# Protein HEXIM1 (Hexim1), Rattus norvegicus

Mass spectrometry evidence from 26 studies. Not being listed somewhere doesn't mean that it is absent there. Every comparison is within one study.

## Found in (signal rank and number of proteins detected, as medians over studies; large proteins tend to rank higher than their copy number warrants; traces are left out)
• C6 cells; no. 800 of 1300 (1 study)
• PC12 cells; no. 1500 of 2900 (2 studies, 1200 to 1700)
• thymus; no. 1800 of 3800 (1 study)
• liver; no. 1700 of 3300 (5 studies, 1300 to 4200)
• spleen; no. 1600 of 2600 (1 study)
• heart primordium; no. 2800 of 7200 (1 study)
• INS-1 832/13 cells; no. 2000 of 3200 (1 study)
• primitive heart tube; no. 3100 of 7100 (1 study)
• kidney; no. 3300 of 7300 (3 studies, 1900 to 3600)
• atrial cardiomyocytes; no. 2600 of 4400 (1 study)
• INS-1 cells; no. 2800 of 5000 (1 study)
• cultured neuronal cells; no. 3300 of 6300 (1 study)
• heart; no. 2900 of 4400 (2 studies, 1400 to 4400)
• cardiomyocytes; no. 3400 of 5500 (1 study)
• cortical neurons; no. 3200 of 4700 (1 study)
• hippocampus; no. 4300 of 7300 (2 studies, 3900 to 4700)
• bone marrow mesenchymal stromal cells; no. 4400 of 7300 (1 study)
• glomerulus; no. 4100 of 6200 (1 study)
• neurointermediate lobe of pituitary; no. 4300 of 7000 (1 study)
• INS-1E cells; no. 5800 of 10000 (1 study)

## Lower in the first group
• membrane-enriched fraction of rat L6 myoblast cell line differentiated into myotubes; 7-day myotubes vs undifferentiated myoblasts: 1.5x (n=3)
• rat PC12 cells (total cell lysate); ATG5 knockout vs wild type: 1.9x (n=3)